Rattus norvegicus Probable E3 ubiquitin-protein ligase HERC4 (Herc4)

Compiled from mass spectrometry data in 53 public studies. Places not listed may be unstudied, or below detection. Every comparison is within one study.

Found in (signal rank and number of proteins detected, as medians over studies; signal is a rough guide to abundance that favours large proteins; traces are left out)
- skeletal muscle  no. 140 of 1700 (1 study)
- spermatids  no. 750 of 4200 (1 study)
- spermatocytes  no. 900 of 4300 (1 study)
- left atrium  no. 1100 of 5600 (1 study)
- right atrium  no. 1100 of 5700 (1 study)
- heart primordium  no. 1500 of 7200 (1 study)
- frontal cortex  no. 1300 of 5800 (2 studies, 1000 to 1600)
- Sertoli cells  no. 1200 of 4400 (1 study)
- primitive heart tube  no. 1600 of 7100 (1 study)
- spleen  no. 990 of 2600 (1 study)
- neurointermediate lobe of pituitary  no. 1800 of 7400 (2 studies, 1500 to 2100)
- lung  no. 1500 of 5100 (3 studies, 1100 to 2000)
- right ventricle  no. 1700 of 5300 (1 study)
- testis  no. 1300 of 3000 (4 studies, 720 to 2100)
- left ventricle  no. 1800 of 5400 (1 study)
- prostate  no. 1500 of 3900 (1 study)
- INS-1 832/13 cells  no. 1400 of 3200 (1 study)
- NR8383 cells  no. 1900 of 6000 (1 study)
- cultured neuronal cells  no. 2000 of 6300 (1 study)
- lateral septum  no. 1600 of 3800 (1 study)
- PC12 cells  no. 1600 of 3600 (3 studies, 900 to 2200)
- liver  no. 1600 of 3600 (8 studies, middle half 1100 to 1800)
- cardiomyocytes  no. 2000 of 5500 (1 study)
- thymus  no. 1600 of 3800 (1 study)
- bone marrow mesenchymal stromal cells  no. 2400 of 7300 (1 study)
- brain  no. 1800 of 3900 (3 studies, 1400 to 3300)
- kidney  no. 2100 of 5100 (5 studies, 1400 to 3000)
- INS-1E cells  no. 3100 of 10000 (1 study)
- spinal cord  no. 2500 of 6200 (3 studies, 1500 to 4500)
- heart left ventricle  no. 1900 of 3600 (2 studies, 1800 to 2100)
- nucleus accumbens  no. 2600 of 5900 (2 studies, 2100 to 3100)
- heart  no. 2300 of 4600 (5 studies, 590 to 3700)
- hippocampus  no. 3200 of 8500 (2 studies, 3200 to 3300)
- oligodendrocyte precursor cells  no. 2200 of 3400 (1 study)
- medial amygdala  no. 2600 of 4500 (1 study)
- medial prefrontal cortex  no. 2700 of 4500 (1 study)
- trigeminal ganglion  no. 2800 of 4800 (1 study)
- cortical neurons  no. 2900 of 4700 (1 study)
- INS-1 cells  no. 3100 of 5000 (1 study)
- cerebellar white matter  no. 3200 of 4900 (1 study)
- kidney tubules  no. 3600 of 5900 (1 study)

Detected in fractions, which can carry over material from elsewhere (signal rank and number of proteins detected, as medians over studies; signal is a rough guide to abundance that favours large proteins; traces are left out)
- frontal cortex, synaptosomes  no. 1300 of 6700 (1 study)
- INS-1E cells, cytoplasm  no. 1700 of 6800 (1 study)

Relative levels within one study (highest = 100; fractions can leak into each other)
- left atrium 100, right atrium 88, right ventricle 52, left ventricle 45
- skeletal muscle 100, testis 8, spleen 4, liver 4, down to heart 2
- fractions of INS-1E cells: cytoplasm 100, whole 45, nucleus 8, membranes 5

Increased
- 3 days of differentiation vs undifferentiated myoblasts — membrane-enriched fraction of rat L6 myoblast cell line differentiated into myotubes — 1.3-fold (n=3)
- 7-day myotubes vs undifferentiated myoblasts — membrane-enriched fraction of rat L6 myoblast cell line differentiated into myotubes — 1.5-fold (n=3)

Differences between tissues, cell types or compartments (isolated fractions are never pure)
- cytoplasm vs total lysate — Rattus norvegicus INS-1E cells — 1.7-fold higher (n=3)
- membrane fraction vs total lysate — Rattus norvegicus INS-1E cells — 10-fold lower (n=3)
- nucleus vs total lysate — Rattus norvegicus INS-1E cells — 5.6-fold lower (n=3)
- left atrium vs left ventricle — heart tissue of rats — 2.2-fold higher (n=3)
- right atrium vs right ventricle — heart tissue of rats — 1.7-fold higher (n=3)
- skeletal muscle vs heart — Rattus norvegicus — 30-fold higher (n=8, technical repeats)
- testis vs liver, both fresh frozen — Rattus norvegicus — 1.8-fold higher (n=4)
- testis vs kidney — Rattus norvegicus — 1.6-fold higher (n=4)